== Plasmodium falciparum Nucleoside transporter 4 (PF3D7_0103200) [Q8I2A8] ==

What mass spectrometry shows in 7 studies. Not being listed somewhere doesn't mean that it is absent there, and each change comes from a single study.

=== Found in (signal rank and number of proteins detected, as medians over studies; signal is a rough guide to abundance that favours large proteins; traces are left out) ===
• gametocytes [#550 of 4300 (1 study)]
• asexual blood stage (Plasmodium falciparum with Homo sapiens) [#730 of 5900 (1 study)]
• cultured cells [#630 of 3800 (2 studies, 460 to 800)]
• stage V gametocytes [#820 of 2300 (1 study)]
• cultured cells (Plasmodium falciparum with Homo sapiens) [#1300 of 2500 (1 study)]

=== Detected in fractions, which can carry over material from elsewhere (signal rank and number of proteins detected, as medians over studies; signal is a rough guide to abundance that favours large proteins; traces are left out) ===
• gametocytes, 25-35% sucrose fraction [#74 of 1600 (1 study)]
• gametocytes, 35-45% sucrose fraction [#220 of 1700 (1 study)]
• gametocytes, 45-60% sucrose fraction [#300 of 1700 (1 study)]

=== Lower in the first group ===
• GD1 knockout vs wild type, day 5 [Plasmodium falciparum gametocytes in cultured human red blood cells]: 2x (n=5)

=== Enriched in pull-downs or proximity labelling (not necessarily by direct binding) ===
• OZ727 probe (1 h) vs DMSO [click-chemistry pull-downs of alkylated proteins from Plasmodium falciparum-infected human red blood cells]: 39x (n=6)